Caenorhabditis elegans aqp-1, AQuaPorin or aquaglyceroporin related

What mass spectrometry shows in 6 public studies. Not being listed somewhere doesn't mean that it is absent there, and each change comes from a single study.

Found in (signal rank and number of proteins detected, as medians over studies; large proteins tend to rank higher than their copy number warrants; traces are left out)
young adult | no. 1500 of 4900 (1 study)
whole body | no. 2200 of 4900 (2 studies, 1200 to 3300)
larva | no. 2300 of 3300 (1 study)

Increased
adult day 12 vs adult day 2, both control RNAi, in whole adult Caenorhabditis elegans worms fed E. coli HT115: 2.1× (n=5)

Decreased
UV-B (60 mJ/cm2, 6 h) vs mock treatment, in whole L1 larvae of Caenorhabditis elegans lin-52(n771) mutants: 5.4× (n=5)
day 5 vs day 1 of adulthood, wild type, in whole adult C. elegans worms: 2× (n=4)
day 15 vs day 1 of adulthood, wild type, in whole adult C. elegans worms: 3× (n=4)